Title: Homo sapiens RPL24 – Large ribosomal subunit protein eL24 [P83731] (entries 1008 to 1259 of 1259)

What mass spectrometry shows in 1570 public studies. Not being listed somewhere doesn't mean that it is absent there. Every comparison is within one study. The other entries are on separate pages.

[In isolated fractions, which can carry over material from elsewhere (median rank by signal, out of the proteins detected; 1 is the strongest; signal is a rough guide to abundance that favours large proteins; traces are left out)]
  neuroblastoma xenograft, plasma membrane  no. 520 of 4300 (1 study)
  BJ fibroblasts, protein aggregates  no. 310 of 1500 (1 study)
  HCT116 cells, membranes  no. 460 of 3100 (2 studies, 350 to 570)
  U2OS cells, chromatin  no. 500 of 3600 (2 studies, 490 to 510)
  cerebral cortex, microvessels  no. 660 of 6100 (1 study)
  substantia nigra, neuromelanin granules  no. 360 of 1800 (1 study)
  ARPE-19 cells, early endosomes  no. 430 of 2600 (1 study)
  HCT116 cells, nucleus  no. 510 of 3500 (3 studies, 330 to 810)
  breast fibroblasts, extracellular vesicles  no. 290 of 1100 (1 study)
  SH-SY5Y cells, cell surface  no. 420 of 2300 (1 study)
  cancer-associated myofibroblasts, culture medium  no. 280 of 1000 (1 study)
  kidney organoids, cellular fraction  no. 560 of 4100 (1 study)
  PNT2 cells, membranes  no. 480 of 3000 (1 study)
  HIPEC cells, extracellular vesicles  no. 420 of 2200 (1 study)
  HD-MB03 cells, nucleus  no. 410 of 2200 (1 study)
  cerebral cortex, synaptoneurosomes  no. 660 of 5400 (1 study)
  SK-BR-3 cells, membranes  no. 450 of 2500 (1 study)
  fibroblasts, nucleus  no. 740 of 6600 (1 study)
  Huh7 cells, nucleus  no. 600 of 4200 (1 study)
  HCT116 cells, extracellular vesicles  no. 400 of 1800 (1 study)
  apoptotic bodies, extracellular vesicles  no. 450 of 2200 (1 study)
  MOLM-13 cells, mitochondria  no. 440 of 2100 (1 study)
  lung adenocarcinoma cell lines, membranes  no. 450 of 2200 (1 study)
  MDA-MB-231 cells, extracellular vesicles  no. 420 of 1900 (3 studies, 200 to 560)
  iPSC-derived astrocytes, culture medium  no. 550 of 3100 (1 study)
  PLB-985 cells, extracellular vesicles (Homo sapiens with Aspergillus fumigatus)  no. 380 of 1500 (1 study)
  KM12L4a cells, culture medium  no. 520 of 2700 (1 study)
  PLB-985 cells, extracellular vesicles  no. 380 of 1400 (1 study)
  PC-3 cells, membranes  no. 670 of 4600 (1 study)
  SU-DHL-5 cells, chromatin  no. 580 of 3400 (1 study)
  HEK293 cells, chromatin  no. 670 of 4500 (1 study)
  Caco-2 cells, culture medium  no. 450 of 2000 (1 study)
  Jurkat cells, SMA-resistant membranes  no. 390 of 1500 (1 study)
  fibroblasts, nucleus (Homo sapiens with Murine respirovirus)  no. 830 of 6600 (1 study)
  KBM-7 cells, chromatin  no. 580 of 3200 (1 study)
  foreskin fibroblasts, nucleus  no. 690 of 4500 (1 study)
  Expi293F cells, extracellular vesicles  no. 560 of 2900 (1 study)
  fibroblasts, mitochondria-enriched membranes  no. 580 of 3100 (1 study)
  MDA-MB-231 cells, culture medium  no. 570 of 3000 (1 study)
  dermal fibroblasts, extracellular matrix  no. 390 of 1400 (1 study)
  virions (Human betaherpesvirus 5 with Homo sapiens)  no. 510 of 2300 (2 studies, 290 to 720)
  Jurkat cells, nucleus  no. 470 of 1900 (1 study)
  iPSC-derived astrocytes, extracellular vesicles  no. 660 of 3600 (1 study)
  NCI-H358 cells in decellularized lung scaffold, extracellular matrix extract (Homo sapiens with Rattus norvegicus)  no. 600 of 3000 (1 study)
  LAPC-4 cells, extracellular vesicles  no. 860 of 5600 (1 study)
  DOK cells, migrasomes  no. 550 of 2300 (1 study)
  liver, RIPA-insoluble fraction  no. 460 of 1600 (1 study)
  pancreatic stellate cells, culture medium  no. 540 of 2100 (1 study)
  trophectoderm stem cells, extracellular vesicles  no. 560 of 2300 (1 study)
  MEG-01 cells, secretome  no. 600 of 2300 (1 study)
  Jurkat cells, extracellular vesicles  no. 680 of 3100 (2 studies, 270 to 1100)
  fetal cortex cerebroids, cellular CHAPS-soluble fraction  no. 650 of 2700 (1 study)
  MCF7 cells, membrane and organelle fraction  no. 530 of 1800 (1 study)
  Caco-2 cells, membranes  no. 660 of 2600 (1 study)
  MCF10A cells, extracellular vesicles  no. 580 of 2100 (1 study)
  Man-13 embryonic stem cells, culture medium  no. 620 of 2300 (1 study)
  U937 cells, culture medium  no. 600 of 2100 (1 study)
  HEK293T cells, mitochondria  no. 710 of 2800 (3 studies, 350 to 710)
  HAP1 cells, nucleus  no. 620 of 2100 (1 study)
  fibroblasts, cytosol  no. 1100 of 6100 (1 study)
  U2OS cells, mitochondria-enriched membranes  no. 860 of 3900 (1 study)
  pancreatic cancer cell lines, cell surface  no. 840 of 3600 (1 study)
  HEK293 cells, soluble fraction  no. 920 of 4300 (1 study)
  HT-29 cells, extracellular vesicles  no. 680 of 2300 (1 study)
  MIA PaCa-2 cells, culture medium  no. 730 of 2600 (1 study)
  HEK293 cells, culture medium  no. 740 of 2500 (1 study)
  fibroblasts, cytosol (Homo sapiens with Murine respirovirus)  no. 1100 of 5900 (1 study)
  MDA-MB-231 cells, membranes  no. 980 of 4300 (1 study)
  HEK293T cells, lysosomes  no. 800 of 2700 (1 study)
  P493-6 cells, membranes  no. 810 of 2700 (1 study)
  iPSC-derived motor neurons, synaptosomes  no. 960 of 3300 (1 study)
  K562 cells, NP-40-soluble fraction  no. 1300 of 5400 (1 study)
  spinal cord, synaptoneurosomes  no. 1400 of 5500 (1 study)
  LS1034 cells, culture medium  no. 1600 of 5700 (1 study)
  angular gyrus, sarkosyl-insoluble fraction  no. 2100 of 7500 (1 study)

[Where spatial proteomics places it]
  ribosome  Flp-In 293 cells, U2OS cells, SGBS adipocytes, THP-1 cells, iNeurons, CFBE41o- cells

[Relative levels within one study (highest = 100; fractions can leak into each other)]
  thyroid cancer cells 100, kidney cancer cell lines 83, skin cancer cell lines 77, soft tissue cancer cell lines 73, down to autonomic ganglia cancer cell lines 40
  hepatocytes 100, hepatic stellate cells 72, liver sinusoidal endothelial cells 65, Kupffer cells 30
  HT-29 cells 100, induced pluripotent stem cells 80, RKO cells 49
  SEM cells cell surface 100, EBV B lymphoblastoid cells cell surface 99, RS4;11 cells cell surface 89, TOM-1 cells cell surface 83, down to KOPN-8 cells cell surface 19
  SU.86.86 cells 100, KYSE-270 cells 63, COR-L24 cells 41, TT cells 40
  Hs 766T cells 100, PL45 cells 87, MIA PaCa-2 cells 81, AsPC-1 cells 40
  fractions of trophectoderm stem cells: nanovesicles 100, whole 52, extracellular vesicles 27
  SW1990 cells 100, PANC-1 cells 84, Panc 10.05 cells 73, HPAC cells 62, down to MIA PaCa-2 cells 28
  pancreatic stellate cells 100, PANC-1 cells 18, PANC-1 and stellate cell co-culture 14
  pancreatic stellate cells 100, PANC-1 cells 34, PANC-1 and stellate cell co-culture 31
  bone marrow reticulocytes 100
  fractions of neural stem cells: cytosol 100, whole 85, nucleus 39
  fractions of HEK293T cells: REEP5-positive ER membrane vesicles 100, microsomes 24, whole 7
  fractions of HEK293T cells: microsomes 100, SEC61b-positive ER membrane vesicles 27, whole 19

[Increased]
  interferon-gamma vs untreated [immortalized fetal human astrocytes (SV40)]: 2.1-fold (n=3)
  7 days storage vs immediate processing, citrate tube [large extracellular vesicles isolated from blood plasma of healthy adults]: quantified only in Citrate 7 d (n=3)
  triple-negative breast tumor vs matched adjacent non-tumor tissue [surgically resected breast tissue from patients with triple-negative breast cancer]: 2.1-fold (n=9)
  influenza A virus infection vs mock [human cultured cells]: 1.5-fold (n=3)
  IL-1β vs vehicle control [human HaCaT keratinocyte cell pellets]: 2-fold (n=5)
  cysteine-free medium vs complete medium (24 h) [human HEK293T cells]: 1.5-fold (n=4)
  HNF4A DNA-binding domain deletion vs wild type, at day 16 [immature hepatocytes (day 16 of differentiation) derived from human embryonic stem cells]: 1.8-fold (n=4)
  25 µM mitragynine (24 h) vs DMSO vehicle [human HT-29 colorectal adenocarcinoma cells]: 1.5-fold (n=5)
  50 µM mitragynine (24 h) vs DMSO vehicle [human HT-29 colorectal adenocarcinoma cells]: 2.4-fold (n=5)
  MERS-CoV infection (24 h) vs mock [human Huh7 hepatoma cells]: 1.4-fold (n=3)
  aneurysm tissue without thrombus vs control aorta [infrarenal abdominal aorta tissue from human adults]: 2-fold (n=5)
  JC polyomavirus infection (day 14) vs mock infection [small extracellular vesicles from the supernatant of human iPSC-derived astrocytes]: 1.5-fold (n=4)
  JC polyomavirus infection (day 21) vs mock infection [small extracellular vesicles from the supernatant of human iPSC-derived astrocytes]: 1.8-fold (n=4)
  TNFα and IL-1β stimulation (14 days) vs unstimulated [small extracellular vesicles from the supernatant of human iPSC-derived astrocytes]: 1.6-fold (n=5)
  day 21 of differentiation vs day 0 iPSCs [human Ff-I01 iPSCs differentiated into hepatocyte-like cells in 2D culture]: 1.5-fold (n=3)
  day 34 vs day 22 of differentiation [kidney organoids differentiated from human induced pluripotent stem cells]: 1.6-fold (n=3)
  hepatocellular carcinoma tumor vs adjacent non-tumor tissue [liver tissue from patients with hepatocellular carcinoma]: 1.6-fold (n=124)
  hepatocellular carcinoma vs intrahepatic cholangiocarcinoma on normal liver [fresh-frozen tumour tissue from patients with liver or bile duct cancers]: 2.9-fold (n=6)
  CL1-5 cell line vs CL1-0 cell line [membrane proteins from human lung adenocarcinoma cell lines]: 2.1-fold (n=3)
  classical Hodgkin lymphoma cells vs small lymphocytic lymphoma cells [laser-microdissected cells from FFPE lymph node tissue of a patient with composite lymphoma]: 2.1-fold (n=4, technical repeats)
  formalin-fixed paraffin-embedded vs fresh frozen preservation [WHO grade I meningioma tumour tissue from patients]: 2.2-fold (n=8)
  cisplatin-induced drug-resistant cells vs parental [single human PC3 prostate cancer cells]: 2.9-fold (n=72)
  48 h after enzymatic dissociation vs undissociated monolayer [human induced pluripotent stem cell-derived retinal pigment epithelium monolayers]: 1.5-fold (n=3)

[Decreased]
  actinomycin D + nutlin-3a vs untreated [human A549 lung carcinoma cells (lysate)]: 1.5-fold (n=3)
  NS1 G184R vs NS1 G184 virus (dsRNA-binding mutant, F103/M106 background) [human A549 cells]: 1.5-fold (n=6)
  ML-792 (SUMOi) vs DMSO, 24 h after induction [chromatin fraction of human BLaER1 cells]: 1.6-fold (n=3)
  prototypic OROV BeAn infection vs mock [brain organoids derived from human induced pluripotent stem cells]: 3-fold (n=3)
  novel reassortant OROV infection vs mock [brain organoids derived from human induced pluripotent stem cells]: 2.4-fold (n=3)
  TWS119 (7 µmol/L) vs DMSO [chronically stimulated human primary CD8+ T cells expanded in culture]: 3-fold (n=3)
  day 43 vs day 0 of differentiation [human cerebral organoids derived from stem cells]: 1.7-fold (n=4)
  day 70 vs day 0 of differentiation [human cerebral organoids derived from stem cells]: 2.1-fold (n=4)
  day 120 vs day 0 of differentiation [human cerebral organoids derived from stem cells]: 2-fold (n=4)
  FBL knockdown vs scrambled control, 96 h [cultured human cells]: 1.5-fold (n=3)
  30 days of differentiation vs undifferentiated stem cells [human neocortex-derived neuroepithelial stem cell cultures]: 1.7-fold (n=3)
  60 days of differentiation vs undifferentiated stem cells [human neocortex-derived neuroepithelial stem cell cultures]: 1.7-fold (n=3)
  90 days of differentiation vs undifferentiated stem cells [human neocortex-derived neuroepithelial stem cell cultures]: 2-fold (n=3)
  120 days of differentiation vs undifferentiated stem cells [human neocortex-derived neuroepithelial stem cell cultures]: 1.7-fold (n=2)
  embryoid body differentiation vs undifferentiated stem cells [embryoid bodies differentiated from human H9 embryonic stem cells vs human H9 embryonic stem cells]: 1.3-fold (n=3)
  embryoid body differentiation vs undifferentiated stem cells [embryoid bodies differentiated from human HS980 embryonic stem cells vs human HS980 embryonic stem cells]: 1.3-fold (n=3)
  Barrett's esophagus vs normal esophagus [esophageal biopsies from humans]: 2.4-fold (n=5)
  neoplastic parenchyma vs histologically healthy acinar parenchyma [microdissected parenchymal regions of pancreas from pancreatic ductal adenocarcinoma patients]: 3-fold (n=9)
  cerebral amyloid angiopathy vs non-demented controls (Braak 0-3) [frontal cortex tissue homogenates from human donors]: 1.8-fold (n=5)
  heat shock vs control [crude chromatin fraction of human HEK293 cells]: 1.9-fold (n=3)
  chronic heat stress 39 °C for 4 days vs 37 °C, wild type [human HEK293T cells]: 1.6-fold (n=3)
  chronic heat stress 39 °C for 4 days vs 37 °C, Hsp90α knockout [human HEK293T cells]: 1.5-fold (n=3)
  14 days on 2D polystyrene vs day 0 [CD34-positive hematopoietic stem cells from mobilized peripheral blood of healthy donors, expanded in vitro]: 2.7-fold (n=4)
  14 days on 3D PDMS scaffolds vs day 0 [CD34-positive hematopoietic stem cells from mobilized peripheral blood of healthy donors, expanded in vitro]: 2.4-fold (n=4)
  high-dose deoxynivalenol vs DMSO vehicle [differentiated human HepaRG hepatocyte-like cells]: 1.5-fold (n=4)
  tangle-bearing neurons from Alzheimer's disease vs control neurons [laser-microdissected hippocampal neurons (CA1 and subiculum) from post-mortem human brain]: 1.8-fold (n=11)
  LYN knockout vs wild type [secreted proteins in serum-free conditioned medium of human HS-5 bone marrow stromal cells]: quantified only in LYN WT (n=3)
  ionizing radiation-induced senescence vs proliferating cells [human hTERT RPE-1 retinal pigment epithelial cells]: 1.6-fold (n=4)
  SARS-CoV infection (24 h) vs mock [human Huh7 hepatoma cells]: 1.4-fold (n=3)
  poliovirus (3 h) vs mock [polysomes isolated from human Huh7 cells]: 1.8-fold (n=3)
  day 7 vs day 0 of differentiation [human imBMEP-A immortalized bone marrow erythroid progenitor cells]: 2.5-fold (n=8)
  Ngn2-induced neurons (18 days) vs hiPSCs [human hiPSC-derived Ngn2-induced neurons vs human hiPSCs]: 2.1-fold (n=2)
  day 2 vs day 0 of neuronal differentiation [H9 human embryonic stem cells differentiating into induced neurons by NGN2 induction]: 1.3-fold (n=2)
  day 4 vs day 0 of neuronal differentiation [H9 human embryonic stem cells differentiating into induced neurons by NGN2 induction]: 1.6-fold (n=2)
  day 6 vs day 0 of neuronal differentiation [H9 human embryonic stem cells differentiating into induced neurons by NGN2 induction]: 1.8-fold (n=2)
  day 8 vs day 0 of neuronal differentiation [H9 human embryonic stem cells differentiating into induced neurons by NGN2 induction]: 1.5-fold (n=2); this study has 2 more such comparisons
  9 days of differentiation vs undifferentiated iPSCs [human iPSC-derived NGN2-induced glial-free excitatory neurons (igNeurons) differentiated from iPSCs]: 2.9-fold (n=3)
  day 40 neurons vs undifferentiated iPSCs [human iPSC-derived NGN2-induced glial-free excitatory neurons (igNeurons) differentiated from iPSCs]: 7.8-fold (n=3)
  day 7 of neuronal induction vs undifferentiated iPSCs [human iPSC-derived cells carrying doxycycline-inducible NGN2, cultured feeder-free]: 1.7-fold (n=3)
  day 14 of neuronal induction vs undifferentiated iPSCs [human iPSC-derived cells carrying doxycycline-inducible NGN2, cultured feeder-free]: 1.6-fold (n=3)
  day 60 vs day 5 of maturation, cTnC D65A mutant [human iPSC-derived cardiomyocytes]: 4-fold (n=3)
  day 17 of differentiation vs day 0 [human induced pluripotent stem cells differentiated into keratinocytes in culture]: 1.6-fold (n=5)
  day 10 of neuronal differentiation vs undifferentiated iPSCs [human KOLF2.1J iPSCs differentiated into neurons in culture]: 1.8-fold (n=5)
  day 21 of neuronal differentiation vs undifferentiated iPSCs [human KOLF2.1J iPSCs differentiated into neurons in culture]: 1.7-fold (n=5)
  day 3 vs day 0 of doxycycline-induced NGN3 differentiation [human NGN3-inducible iPSC-derived neurons (NGN3m line) differentiated in culture]: 1.7-fold (n=3)
  day 5 vs day 0 of doxycycline-induced NGN3 differentiation [human NGN3-inducible iPSC-derived neurons (NGN3m line) differentiated in culture]: 2.3-fold (n=3)
  apical-out suspension culture vs Matrigel culture, both in differentiation medium for 6 days [human jejunal enteroids derived from adult stem cells]: 1.8-fold (n=4)
  differentiation day 1 (24 h) vs proliferating myoblasts (day -1) [immortalized human KM155C25 skeletal muscle satellite cells]: 1.4-fold (n=3)
  differentiation day 2 (48 h) vs proliferating myoblasts (day -1) [immortalized human KM155C25 skeletal muscle satellite cells]: 1.3-fold (n=3)
  differentiation day 3 (72 h) vs proliferating myoblasts (day -1) [immortalized human KM155C25 skeletal muscle satellite cells]: 1.6-fold (n=3)
  differentiation day 4 (96 h) vs proliferating myoblasts (day -1) [immortalized human KM155C25 skeletal muscle satellite cells]: 1.8-fold (n=3)
  day 15 of differentiation vs day 0, wild type [human LUHMES cells differentiated towards neurons in culture]: 2.1-fold (n=3)
  palbociclib (7 days) vs DMSO, in serum-containing medium [human MDA-MB-231 breast cancer cells]: 1.7-fold (n=2)
  palbociclib (7 days) vs DMSO [serum-free culture medium of human MDA-MB-231 breast cancer cells]: 1.6-fold (n=3)
  100 nM crenolanib vs DMSO control [extracellular vesicles secreted by human MOLM-14 acute myeloid leukemia cells]: 2.9-fold (n=3)
  10 nM crenolanib plus 50 nM HPI-1 vs DMSO control [extracellular vesicles secreted by human MOLM-14 acute myeloid leukemia cells]: 2.8-fold (n=3)
  differentiation time point 10 vs time point 1 [human iPSC-derived patterned motor neurons]: 2.1-fold (n=2)
  day 21 neural stem cells vs day 0 iPSCs [3D neural stem cell spheroids derived from human SBAD2 iPSCs by neural induction vs human SBAD2 induced pluripotent stem cells]: 4.2-fold (n=5)
  pancreatic ductal adenocarcinoma vs normal [formalin-fixed paraffin-embedded pancreas tissue from people]: 2.9-fold (n=9)
  5 uM brequinar (24 h) vs DMSO [human PaTu-8902 pancreatic cancer cells]: 1.5-fold (n=3)
  500 nM brequinar (7 days) vs DMSO [human PaTu-8902 pancreatic cancer cells]: 1.7-fold (n=3)
  5 uM brequinar (7 days) vs DMSO [human PaTu-8902 pancreatic cancer cells]: 2.4-fold (n=3)
  5 uM brequinar (24 h) vs DMSO [human PaTu-8988T pancreatic cancer cells]: 1.4-fold (n=3)
  PDIA1 knockdown vs scrambled control [human prostate cancer cells]: 2.1-fold (n=5)
  ZNF217 knockout vs wild type [human RC-K8 lymphoma cell clones]: 1.3-fold (n=4)
  day 8 vs day 0 of neuronal induction, 2D culture [human ReNcell neural stem cells differentiated into neurons]: 1.6-fold (n=2)
  day 18 vs day 0 of neuronal induction, 2D culture [human ReNcell neural stem cells differentiated into neurons]: 1.7-fold (n=2)
  day 18 vs day 0 of neuronal induction, 3D culture [human ReNcell neural stem cells differentiated into neurons]: 1.4-fold (n=2)
  retinoic acid then retinoic acid plus TPA in 10% FBS for 6 days vs undifferentiated [human SH-SY5Y neuroblastoma cells]: 1.7-fold (n=3)
  2 days after wounding vs 1 day after wounding [full-thickness skin biopsies from leg wounds of healthy older adults]: 1.5-fold (n=14)
  periprosthetic joint infection vs non-infectious arthroplasty failure [sonicate fluid from arthroplasty components removed at revision surgery from people]: 1.8-fold (n=24)
  4 days vs 0 min of differentiation [human pluripotent stem cells differentiating into cerebral organoids]: 1.3-fold (n=4)
  8 days vs 0 min of differentiation [human pluripotent stem cells differentiating into cerebral organoids]: 1.4-fold (n=4)
  FB23-2 (8 µM, 24 h) vs DMSO [patient-derived SU-DIPGXIII diffuse midline glioma cells]: 1.7-fold (n=3)
  temozolomide for 6 days vs untreated [human U251 glioblastoma cells under continuous temozolomide treatment]: 1.7-fold (n=5)
  TNF plus Smac mimetic plus IDN-6556 (7 h) vs untreated [culture supernatant of human U937 cells]: 3.4-fold (n=4)
  DON plus prostratin vs untreated [human U937 promonocytic cells]: 1.3-fold (n=3)
  reconditioning with whole blood vs decellularized [tissue-engineered human veins]: 1.6-fold (n=15)
  aging vs control [human WI-38 fibroblast cells]: 1.7-fold

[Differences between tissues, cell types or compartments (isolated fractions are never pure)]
  density fraction 4 (endo-lysosomal-enriched EVs) vs fraction 1 (plasma membrane-enriched EVs) [extracellular vesicles isolated by density gradient from postmortem brain tissue of individuals with Alzheimer's disease]: 2.5-fold higher (n=8)
  density fraction 8 vs fraction 1 [extracellular vesicles isolated by density gradient from postmortem brain tissue of individuals with Alzheimer's disease]: 4.1-fold higher (n=5)
  CAF secretome vs colorectal cancer cell secretome [Homo sapiens culture medium]: 1.4-fold lower (n=9)
  P1 subpopulation vs unfractionated bulk sEVs [Homo sapiens cardiac progenitor cells extracellular vesicles]: 2.5-fold lower (n=4)
  nucleus vs cytosol, resting cells [Homo sapiens CD4+ T cells]: 2.9-fold lower (n=3)
  membrane/organelle fraction vs cytosol, resting cells [Homo sapiens CD4+ T cells]: 2.6-fold lower (n=3)
  exomeres vs extracellular vesicle pellet, 3D culture [conditioned medium of human DiFi colorectal cancer cells]: quantified only in EV pellet 3D (n=3)
  supermeres vs extracellular vesicle pellet, 3D culture [conditioned medium of human DiFi colorectal cancer cells]: quantified only in EV pellet 3D (n=3)
  non-vesicular fraction vs small EVs [conditioned medium of human DiFi colorectal cancer cells grown in a 3D hollow-fiber bioreactor]: 7-fold higher (n=4)
  epithelium overlying fibroblastic foci vs IPF alveoli [laser-capture microdissected formalin-fixed lung tissue from humans]: 1.7-fold higher (n=11)
  FOXJ1-positive vs FOXJ1-negative epithelium [laser-microdissected epithelial cells from human fallopian tube lesions and high-grade serous carcinoma]: 1.7-fold lower (n=25)
  fibroblasts vs iPSCs [Homo sapiens]: 1.3-fold lower (n=3)
  foreskin fibroblasts vs HS980 embryonic stem cells [Homo sapiens]: 1.3-fold lower (n=3)
  nuclear vs cytoplasmic fraction, mock-infected [Homo sapiens foreskin fibroblasts]: 1.5-fold lower (n=3)
  nuclear fraction vs cytoplasmic fraction [Homo sapiens HEK293F cells]: 1.7-fold lower (n=4)
  microsomes vs cell lysate [human HEK293T cells expressing cleavable epitope-tagged REEP5]: 3.6-fold higher (n=3)
  microsomes vs cell lysate [human HEK293T cells expressing cleavable epitope-tagged SEC61b]: 4.9-fold higher (n=3)
  liver sinusoidal endothelial cells vs hepatocytes [Homo sapiens]: 1.5-fold lower (n=3)
  low-density vs normal-density neutrophils, both from G-CSF-treated donors [Homo sapiens]: 4.6-fold higher (n=6)
  low-density vs normal-density neutrophils, both after surgery [Homo sapiens]: 4.5-fold higher (n=4)
  blood vessels vs alveoli [laser-microdissected formalin-fixed paraffin-embedded lung sections from people with idiopathic pulmonary fibrosis]: 1.7-fold lower (n=3)
  nucleus vs whole cell input [human neural stem cells]: 2-fold lower (n=4)
  nucleus vs cytosol [human neural stem cells]: 2.3-fold lower (n=4)
  islets vs exocrine tissue, non-pregnant [Homo sapiens]: 2.1-fold lower (n=6)
  RKO cells vs iPSCs [Homo sapiens]: 1.6-fold lower (n=3)
  SCC-25 cells vs HSC-6 cells [Homo sapiens]: 1.6-fold higher (n=3)
  skull vs vertebra [Homo sapiens]: 1.8-fold lower (n=15)
  small extracellular vesicles vs cell lysate [human SW480 colorectal cancer cells]: 7.9-fold lower (n=3)
  large extracellular vesicles vs cell lysate [human SW480 colorectal cancer cells]: 9.5-fold lower (n=3)
  large extracellular vesicles vs cell lysate [human SW620 colorectal cancer cells]: 16-fold lower (n=3)
  extracellular vesicles vs whole cell lysate [Homo sapiens trophectoderm stem cells]: 1.8-fold lower (n=6)
  visceral vs subcutaneous adipose tissue [Homo sapiens]: 1.6-fold higher (n=32)

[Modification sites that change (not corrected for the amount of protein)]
  K12 ubiquitylation (GlyGly on lysine) (P83731): atrial fibrillation vs sinus rhythm [left atrial appendage tissue of patients undergoing cardiac valve surgery]: 1.7-fold higher (n=3)
  K131 acetylation (P83731): MS-275 (3 µM, 24 h) vs untreated [human HAP1 cells]: 1.3-fold higher (n=3)
  K27 ubiquitination (diGly remnant on lysine) (P83731): CCNF knockout vs wild type [human SH-SY5Y cells]: 1.6-fold higher (n=4)
  K35 ubiquitination (GlyGly-Lys) (P83731): SARS-CoV-2 infection (24 h) vs mock [human A549-ACE2 cells]: 2.1-fold lower (n=4)
  K61 ubiquitination (GlyGly-Lys) (P83731): SARS-CoV-2 infection (24 h) vs mock [human A549-ACE2 cells]: 2.4-fold lower (n=4)
  K77 ubiquitination (diGly remnant on lysine) (P83731): CCNF knockout vs wild type [human SH-SY5Y cells]: 1.6-fold higher (n=4)
  S149 phosphorylation (P83731): LB-100 (4 µM, 12 h) vs untreated [human SW-480 colorectal adenocarcinoma cells]: 1.6-fold higher (n=4)
  S64 phosphorylation (P83731): LB-100 (4 µM, 12 h) vs untreated [human SW-480 colorectal adenocarcinoma cells]: 2.8-fold higher (n=4)
  S86 phosphorylation (P83731): 10% serum (10 min) vs untreated [human ML-1 cells]: 1.7-fold higher (n=4)
  S86 phosphorylation (P83731): USP7 inhibitor (2 h) vs untreated [human retinal pigment epithelial cells]: 1.5-fold higher (n=3)
  S86 phosphorylation (P83731): USP7 inhibitor (4 h) vs untreated [human retinal pigment epithelial cells]: 1.9-fold higher (n=2)
  S86 phosphorylation (P83731): okadaic acid vs untreated [human retinal pigment epithelial cells]: 2.2-fold higher (n=3)
  S86 phosphorylation (P83731): LB-100 (4 µM, 12 h) vs untreated [human SW-480 colorectal adenocarcinoma cells]: 2.1-fold higher (n=4)
  T52 phosphorylation (P83731): 10% serum (10 min) vs untreated [human cardiac myocytes (HCM) in culture]: 15-fold lower (n=4)
  T83 phosphorylation (P83731): 10% serum (10 min) vs untreated [human BT-474 cells]: 1.8-fold lower (n=4)
  T83 phosphorylation (P83731): 10% serum (10 min) vs untreated [human HaCaT cells]: 1.6-fold higher (n=4)
  T83 phosphorylation (P83731): Salmonella infection (30 min) vs uninfected [human HCT116 cells]: 2.3-fold higher (n=3)
  T83 phosphorylation (P83731): Salmonella infection for 2 h vs 30 min [human HCT116 cells]: 2.2-fold lower (n=3)
  T83 phosphorylation (P83731): vvDD-IL2 vaccinia virus infection vs mock [human PANC-1 pancreatic carcinoma cells]: 1.4-fold lower (n=4)
  T83 phosphorylation (P83731): USP7 inhibitor (2 h) vs untreated [human retinal pigment epithelial cells]: 2-fold higher (n=3)
  T83 phosphorylation (P83731): USP7 inhibitor (4 h) vs untreated [human retinal pigment epithelial cells]: 2.2-fold higher (n=2)
  T83 phosphorylation (P83731): okadaic acid vs untreated [human retinal pigment epithelial cells]: 1.9-fold higher (n=3)
  T83 phosphorylation (P83731): DYRK1B-SFB overexpression (doxycycline, 36 h) vs DYRK1B control line [human RPE1 epithelial cells]: 1.5-fold higher (n=2)
  T83 phosphorylation (P83731): kinase-dead DYRK1A(K188R)-SFB vs wild-type DYRK1A-SFB overexpression [human RPE-1 retinal pigment epithelial cells]: 1.4-fold lower (n=4)
  T83 phosphorylation (P83731): 2 µM rosiglitazone vs solvent control [differentiated human SGBS adipocytes at day 12]: quantified only in rosiglitazone (n=4)
  T83 phosphorylation (P83731): LB-100 (4 µM, 12 h) vs untreated [human SW-480 colorectal adenocarcinoma cells]: 4.3-fold higher (n=4)
  T83 phosphorylation (P83731): soluble Siglec-9 glycopolypeptide vs vehicle, both with LPS for 5 min [CMAS knockout THP-1 macrophages stimulated with LPS]: 1.9-fold lower (n=3)
  T83 phosphorylation (P83731): lipid-tethered Siglec-9 glycopolypeptide vs vehicle, both with LPS for 5 min [CMAS knockout THP-1 macrophages stimulated with LPS]: 1.6-fold lower (n=3)